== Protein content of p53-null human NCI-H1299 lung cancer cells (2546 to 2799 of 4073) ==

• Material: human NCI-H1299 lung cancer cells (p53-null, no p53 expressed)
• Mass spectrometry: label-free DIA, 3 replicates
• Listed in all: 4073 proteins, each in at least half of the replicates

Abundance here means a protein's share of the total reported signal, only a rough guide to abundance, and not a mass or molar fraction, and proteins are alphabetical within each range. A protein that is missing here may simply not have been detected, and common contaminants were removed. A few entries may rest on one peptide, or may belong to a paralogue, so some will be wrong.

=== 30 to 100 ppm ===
• ABHD10 – Palmitoyl-protein thioesterase ABHD10, mitochondrial [Q9NUJ1]
• ABI2 – Abl interactor 2 [Q9NYB9]
• ADAM10 – Disintegrin and metalloproteinase domain-containing protein 10 [O14672]
• ADAM9 – Disintegrin and metalloproteinase domain-containing protein 9 [Q13443]
• ADPGK – ADP-dependent glucokinase [Q9BRR6]
• AFG2B – ATPase family gene 2 protein homolog B [Q9BVQ7]
• AGTRAP – Type-1 angiotensin II receptor-associated protein [Q6RW13]
• AK6 – Adenylate kinase isoenzyme 6 [Q9Y3D8]
• AKT1 – RAC-alpha serine/threonine-protein kinase [P31749]
• ALAD – Delta-aminolevulinic acid dehydratase [P13716]
• ALDH6A1 – Methylmalonate-semialdehyde/malonate-semialdehyde dehydrogenase [acylating], mitochondrial [Q02252]
• ANAPC1 – Anaphase-promoting complex subunit 1 [Q9H1A4]
• AQR – RNA helicase aquarius [O60306]
• ARIH1 – E3 ubiquitin-protein ligase ARIH1 [Q9Y4X5]
• ARL6IP4 – ADP-ribosylation factor-like protein 6-interacting protein 4 [Q66PJ3]
• ARMC10 – Armadillo repeat-containing protein 10 [Q8N2F6]
• ASCC3 – Activating signal cointegrator 1 complex subunit 3 [Q8N3C0]
• ASL – Argininosuccinate lyase [P04424]
• ATP13A1 – Endoplasmic reticulum transmembrane helix translocase [Q9HD20]
• ATP5MK – ATP synthase F(0) complex subunit k, mitochondrial [Q96IX5]
• ATXN3 – Ataxin-3 [P54252]
• AURKA – Aurora kinase A [O14965]
• BCKDK – Branched-chain alpha-ketoacid dehydrogenase kinase [O14874]
• BID – BH3-interacting domain death agonist [P55957]
• BIRC6 – Dual E2 ubiquitin-conjugating enzyme/E3 ubiquitin-protein ligase BIRC6 [Q9NR09]
• BRK1 – Protein BRICK1 [Q8WUW1]
• BROX – BRO1 domain-containing protein BROX [Q5VW32]
• C19orf25 – UPF0449 protein C19orf25 [Q9UFG5]
• C9orf40 – Uncharacterized protein C9orf40 [Q8IXQ3]
• CACNA2D1 – Voltage-dependent calcium channel subunit alpha-2/delta-1 [P54289]
• CBS – Cystathionine beta-synthase [P35520]
• CCDC134 – Coiled-coil domain-containing protein 134 [Q9H6E4]
• CCDC50 – Coiled-coil domain-containing protein 50 [Q8IVM0]
• CDC34 – Ubiquitin-conjugating enzyme E2 R1 [P49427]
• CDIPT – CDP-diacylglycerol--inositol 3-phosphatidyltransferase [O14735]
• CFAP20 – Cilia- and flagella-associated protein 20 [Q9Y6A4]
• CHCHD4 – Mitochondrial intermembrane space import and assembly protein 40 [Q8N4Q1]
• CHMP7 – Charged multivesicular body protein 7 [Q8WUX9]
• CKS1B – Cyclin-dependent kinases regulatory subunit 1 [P61024]
• CLIP1 – CAP-Gly domain-containing linker protein 1 [P30622]
• CLU – Clusterin [P10909]
• CNP – 2',3'-cyclic-nucleotide 3'-phosphodiesterase [P09543]
• CNPY4 – Protein canopy homolog 4 [Q8N129]
• COA7 – Cytochrome c oxidase assembly factor 7 [Q96BR5]
• COG4 – Conserved oligomeric Golgi complex subunit 4 [Q9H9E3]
• CORO7 – Coronin-7 [P57737]
• CPT2 – Carnitine O-palmitoyltransferase 2, mitochondrial [P23786]
• CRLF3 – Cytokine receptor-like factor 3 [Q8IUI8]
• CRYZL1 – Quinone oxidoreductase-like protein 1 [O95825]
• CTSC – Dipeptidyl peptidase 1 [P53634]
• CUL3 – Cullin-3 [Q13618]
• CWC22 – Pre-mRNA-splicing factor CWC22 homolog [Q9HCG8]
• CYP51A1 – Lanosterol 14-alpha demethylase [Q16850]
• DAXX – Death domain-associated protein 6 [Q9UER7]
• DBT – Lipoamide acyltransferase component of branched-chain alpha-keto acid dehydrogenase complex, mitochondrial [P11182]
• DCAF13 – DDB1- and CUL4-associated factor 13 [Q9NV06]
• DCTN4 – Dynactin subunit 4 [Q9UJW0]
• DDX20 – Probable ATP-dependent RNA helicase DDX20 [Q9UHI6]
• DDX49 – Probable ATP-dependent RNA helicase DDX49 [Q9Y6V7]
• DERA – Deoxyribose-phosphate aldolase [Q9Y315]
• DHODH – Dihydroorotate dehydrogenase (quinone), mitochondrial [Q02127]
• DHRS7B – Dehydrogenase/reductase SDR family member 7B [Q6IAN0]
• DHX36 – ATP-dependent DNA/RNA helicase DHX36 [Q9H2U1]
• DLGAP5 – Disks large-associated protein 5 [Q15398]
• DPH5 – Diphthine methyl ester synthase [Q9H2P9]
• DPM3 – Dolichol-phosphate mannosyltransferase subunit 3 [Q9P2X0]
• DST – Dystonin [Q03001]
• DUS3L – tRNA-dihydrouridine(47) synthase [NAD(P)(+)]-like [Q96G46]
• EEA1 – Early endosome antigen 1 [Q15075]
• EGFR – Epidermal growth factor receptor [P00533]
• ELOVL5 – Very long chain fatty acid elongase 5 [Q9NYP7]
• F13A1 – Coagulation factor XIII A chain [P00488]
• FASTKD2 – FAST kinase domain-containing protein 2, mitochondrial [Q9NYY8]
• FKBP9 – Peptidyl-prolyl cis-trans isomerase FKBP9 [O95302]
• FMNL2 – Formin-like protein 2 [Q96PY5]
• FMR1 – Fragile X messenger ribonucleoprotein 1 [Q06787]
• GAK – Cyclin-G-associated kinase [O14976]
• GATAD2B – Transcriptional repressor p66-beta [Q8WXI9]
• GBE1 – 1,4-alpha-glucan-branching enzyme [Q04446]
• GBF1 – Golgi-specific brefeldin A-resistance guanine nucleotide exchange factor 1 [Q92538]
• GCLC – Glutamate--cysteine ligase catalytic subunit [P48506]
• GINS3 – DNA replication complex GINS protein PSF3 [Q9BRX5]
• GLMN – Glomulin [Q92990]
• GNAI1 – Guanine nucleotide-binding protein G(i) subunit alpha-1 [P63096]
• GOLGA2 – Golgin subfamily A member 2 [Q08379]
• GPAT3 – Glycerol-3-phosphate acyltransferase 3 [Q53EU6]
• GPRC5A – Retinoic acid-induced protein 3 [Q8NFJ5]
• GRK2 – Beta-adrenergic receptor kinase 1 [P25098]
• GTF3C4 – General transcription factor 3C polypeptide 4 [Q9UKN8]
• GUK1 – Guanylate kinase [Q16774]
• GYS1 – Glycogen [starch] synthase, muscle [P13807]
• HAUS5 – HAUS augmin-like complex subunit 5 [O94927]
• HDHD5 – Haloacid dehalogenase-like hydrolase domain-containing 5 [Q9BXW7]
• HIBADH – 3-hydroxyisobutyrate dehydrogenase, mitochondrial [P31937]
• HIRIP3 – HIRA-interacting protein 3 [Q9BW71]
• HMGCS1 – Hydroxymethylglutaryl-CoA synthase, cytoplasmic [Q01581]
• IFT25 – Intraflagellar transport protein 25 homolog [Q9Y547]
• IKBIP – Inhibitor of nuclear factor kappa-B kinase-interacting protein [Q70UQ0]
• INTS13 – Integrator complex subunit 13 [Q9NVM9]
• INTS3 – Integrator complex subunit 3 [Q68E01]
• IQGAP2 – Ras GTPase-activating-like protein IQGAP2 [Q13576]
• ITGAV – Integrin alpha-V [P06756]
• KIF23 – Kinesin-like protein KIF23 [Q02241]
• KIF2C – Kinesin-like protein KIF2C [Q99661]
• KLC4 – Kinesin light chain 4 [Q9NSK0]
• LNPK – Endoplasmic reticulum junction formation protein lunapark [Q9C0E8]
• LRRFIP2 – Leucine-rich repeat flightless-interacting protein 2 [Q9Y608]
• LRSAM1 – E3 ubiquitin-protein ligase LRSAM1 [Q6UWE0]
• LUZP1 – Leucine zipper protein 1 [Q86V48]
• MACROD1 – ADP-ribose glycohydrolase MACROD1 [Q9BQ69]
• MAK16 – Protein MAK16 homolog [Q9BXY0]
• MCMBP – Mini-chromosome maintenance complex-binding protein [Q9BTE3]
• MED11 – Mediator of RNA polymerase II transcription subunit 11 [Q9P086]
• MED23 – Mediator of RNA polymerase II transcription subunit 23 [Q9ULK4]
• MEPCE – 7SK snRNA methylphosphate capping enzyme [Q7L2J0]
• METAP2 – Methionine aminopeptidase 2 [P50579]
• MINPP1 – Multiple inositol polyphosphate phosphatase 1 [Q9UNW1]
• MLF2 – Myeloid leukemia factor 2 [Q15773]
• MPG – DNA-3-methyladenine glycosylase [P29372]
• MPHOSPH10 – U3 small nucleolar ribonucleoprotein protein MPP10 [O00566]
• MPI – Mannose-6-phosphate isomerase [P34949]
• MRC2 – C-type mannose receptor 2 [Q9UBG0]
• MRPL15 – Large ribosomal subunit protein uL15m [Q9P015]
• MRPL47 – Large ribosomal subunit protein uL29m [Q9HD33]
• MRPL53 – Large ribosomal subunit protein mL53 [Q96EL3]
• MRPL9 – Large ribosomal subunit protein bL9m [Q9BYD2]
• MRPS33 – Small ribosomal subunit protein mS33 [Q9Y291]
• MRPS5 – Small ribosomal subunit protein uS5m [P82675]
• MVB12A – Multivesicular body subunit 12A [Q96EY5]
• NBN – Nibrin [O60934]
• NFIC – Nuclear factor 1 C-type [P08651]
• NGLY1 – Peptide-N(4)-(N-acetyl-beta-glucosaminyl)asparagine amidase [Q96IV0]
• NOC4L – Nucleolar complex protein 4 homolog [Q9BVI4]
• NOL7 – U3 small nucleolar RNA-associated protein NOL7 [Q9UMY1]
• NOP14 – Nucleolar protein 14 [P78316]
• NPTN – Neuroplastin [Q9Y639]
• NUDT16 – U8 snoRNA-decapping enzyme [Q96DE0]
• NUF2 – Kinetochore protein Nuf2 [Q9BZD4]
• NUMB – Protein numb homolog [P49757]
• NUP133 – Nuclear pore complex protein Nup133 [Q8WUM0]
• NUP210 – Nuclear pore membrane glycoprotein 210 [Q8TEM1]
• OGFR – Opioid growth factor receptor [Q9NZT2]
• ORC2 – Origin recognition complex subunit 2 [Q13416]
• ORC3 – Origin recognition complex subunit 3 [Q9UBD5]
• OTULIN – Ubiquitin thioesterase otulin [Q96BN8]
• P3H1 – Prolyl 3-hydroxylase 1 [Q32P28]
• PACS1 – Phosphofurin acidic cluster sorting protein 1 [Q6VY07]
• PACSIN3 – Protein kinase C and casein kinase substrate in neurons protein 3 [Q9UKS6]
• PALLD – Palladin [Q8WX93]
• PARVA – Alpha-parvin [Q9NVD7]
• PCYOX1L – Prenylcysteine oxidase 1-like [Q8NBM8]
• PCYT1A – Choline-phosphate cytidylyltransferase A [P49585]
• PDCL – Phosducin-like protein [Q13371]
• PDHX – Pyruvate dehydrogenase protein X component, mitochondrial [O00330]
• PDXDC1 – Pyridoxal-dependent decarboxylase domain-containing protein 1 [Q6P996]
• PHF10 – PHD finger protein 10 [Q8WUB8]
• PIK3R4 – Phosphoinositide 3-kinase regulatory subunit 4 [Q99570]
• PIP4K2A – Phosphatidylinositol 5-phosphate 4-kinase type-2 alpha [P48426]
• PITPNA – Phosphatidylinositol transfer protein alpha isoform [Q00169]
• PKN1 – Serine/threonine-protein kinase N1 [Q16512]
• PLBD2 – Putative phospholipase B-like 2 [Q8NHP8]
• PLIN2 – Perilipin-2 [Q99541]
• POFUT1 – GDP-fucose protein O-fucosyltransferase 1 [Q9H488]
• POLR3B – DNA-directed RNA polymerase III subunit RPC2 [Q9NW08]
• PPFIBP1 – Liprin-beta-1 [Q86W92]
• PPP1R13L – RelA-associated inhibitor [Q8WUF5]
• PRCC – Proline-rich protein PRCC [Q92733]
• PRKCI – Protein kinase C iota type [P41743]
• PRPSAP1 – Phosphoribosyl pyrophosphate synthase-associated protein 1 [Q14558]
• PSMG4 – Proteasome assembly chaperone 4 [Q5JS54]
• PTGES2 – Prostaglandin E synthase 2 [Q9H7Z7]
• PUS1 – Pseudouridylate synthase 1 homolog [Q9Y606]
• RANBP9 – Ran-binding protein 9 [Q96S59]
• RBMS2 – RNA-binding motif, single-stranded-interacting protein 2 [Q15434]
• RCN3 – Reticulocalbin-3 [Q96D15]
• RDH14 – Retinol dehydrogenase 14 [Q9HBH5]
• RIPOR1 – Rho family-interacting cell polarization regulator 1 [Q6ZS17]
• RNF2 – E3 ubiquitin-protein ligase RING2 [Q99496]
• RPL7L1 – Ribosomal protein uL30-like [Q6DKI1]
• RPP30 – Ribonuclease P protein subunit p30 [P78346]
• RPP40 – Ribonuclease P protein subunit p40 [O75818]
• RTN1 – Reticulon-1 [Q16799]
• RWDD1 – RWD domain-containing protein 1 [Q9H446]
• SCAMP2 – Secretory carrier-associated membrane protein 2 [O15127]
• SCD – Stearoyl-CoA desaturase [O00767]
• SDF2L1 – Stromal cell-derived factor 2-like protein 1 [Q9HCN8]
• SDSL – Serine dehydratase-like [Q96GA7]
• SEC14L2 – SEC14-like protein 2 [O76054]
• SERINC3 – Serine incorporator 3 [Q13530]
• SH3GLB2 – Endophilin-B2 [Q9NR46]
• SHC1 – SHC-transforming protein 1 [P29353]
• SKIC3 – Superkiller complex protein 3 [Q6PGP7]
• SLBP – Histone RNA hairpin-binding protein [Q14493]
• SLC25A22 – Mitochondrial glutamate carrier 1 [Q9H936]
• SLC4A1AP – Kanadaptin [Q9BWU0]
• SLC7A6OS – Probable RNA polymerase II nuclear localization protein SLC7A6OS [Q96CW6]
• SNAP23 – Synaptosomal-associated protein 23 [O00161]
• SNAP29 – Synaptosomal-associated protein 29 [O95721]
• SNX24 – Sorting nexin-24 [Q9Y343]
• SPCS3 – Signal peptidase complex subunit 3 [P61009]
• STAM2 – Signal transducing adapter molecule 2 [O75886]
• SUN1 – SUN domain-containing protein 1 [O94901]
• SYNGR2 – Synaptogyrin-2 [O43760]
• TAB1 – TGF-beta-activated kinase 1 and MAP3K7-binding protein 1 [Q15750]
• TACC1 – Transforming acidic coiled-coil-containing protein 1 [O75410]
• TAP2 – Antigen peptide transporter 2 [Q03519]
• TERF2 – Telomeric repeat-binding factor 2 [Q15554]
• TEX10 – Testis-expressed protein 10 [Q9NXF1]
• TIAL1 – Nucleolysin TIAR [Q01085]
• TMED7 – Transmembrane emp24 domain-containing protein 7 [Q9Y3B3]
• TMEM165 – Putative divalent cation/proton antiporter TMEM165 [Q9HC07]
• TMX3 – Protein disulfide-isomerase TMX3 [Q96JJ7]
• TOMM6 – Mitochondrial import receptor subunit TOM6 homolog [Q96B49]
• TRIP4 – Activating signal cointegrator 1 [Q15650]
• TSG101 – Tumor susceptibility gene 101 protein [Q99816]
• TSPO – Translocator protein [P30536]
• TSPYL1 – Testis-specific Y-encoded-like protein 1 [Q9H0U9]
• TSSC4 – U5 small nuclear ribonucleoprotein TSSC4 [Q9Y5U2]
• TTC9C – Tetratricopeptide repeat protein 9C [Q8N5M4]
• TUBB4A – Tubulin beta-4A chain [P04350]
• TUBB8 – Tubulin beta-8 chain [Q3ZCM7]
• TXN2 – Thioredoxin, mitochondrial [Q99757]
• TYMS – Thymidylate synthase [P04818]
• UBAP2 – Ubiquitin-associated protein 2 [Q5T6F2]
• UBE2L6 – Ubiquitin/ISG15-conjugating enzyme E2 L6 [O14933]
• UBE3C – Ubiquitin-protein ligase E3C [Q15386]
• UBQLN4 – Ubiquilin-4 [Q9NRR5]
• UBR7 – Putative E3 ubiquitin-protein ligase UBR7 [Q8N806]
• UQCRQ – Cytochrome b-c1 complex subunit 8 [O14949]
• URI1 – Unconventional prefoldin RPB5 interactor 1 [O94763]
• UTP15 – U3 small nucleolar RNA-associated protein 15 homolog [Q8TED0]
• UTP3 – Something about silencing protein 10 [Q9NQZ2]
• VAV2 – Guanine nucleotide exchange factor VAV2 [P52735]
• VGF – Neurosecretory protein VGF [O15240]
• VPS28 – Vacuolar protein sorting-associated protein 28 homolog [Q9UK41]
• VPS52 – Vacuolar protein sorting-associated protein 52 homolog [Q8N1B4]
• WASHC5 – WASH complex subunit 5 [Q12768]
• WASL – Actin nucleation-promoting factor WASL [O00401]
• YIPF6 – Protein YIPF6 [Q96EC8]
• YME1L1 – ATP-dependent zinc metalloprotease YME1L1 [Q96TA2]
• ZC3H11A – Zinc finger CCCH domain-containing protein 11A [O75152]
• ZC3H14 – Zinc finger CCCH domain-containing protein 14 [Q6PJT7]
• ZMPSTE24 – CAAX prenyl protease 1 homolog [O75844]
• ZNF326 – DBIRD complex subunit ZNF326 [Q5BKZ1]
• ZNF638 – Zinc finger protein 638 [Q14966]

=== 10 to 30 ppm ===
• CDC42BPB – Serine/threonine-protein kinase MRCK beta [Q9Y5S2]
• COPS7B – COP9 signalosome complex subunit 7b [Q9H9Q2]
• FAM91A1 – Protein FAM91A1 [Q658Y4]
• MON2 – Protein MON2 homolog [Q7Z3U7]
• NFXL1 – NF-X1-type zinc finger protein NFXL1 [Q6ZNB6]
• NFYB – Nuclear transcription factor Y subunit beta [P25208]
• PSME4 – Proteasome activator complex subunit 4 [Q14997]
• SEC61A1 – Protein transport protein Sec61 subunit alpha isoform 1 [P61619]
• TOMM5 – Mitochondrial import receptor subunit TOM5 homolog [Q8N4H5]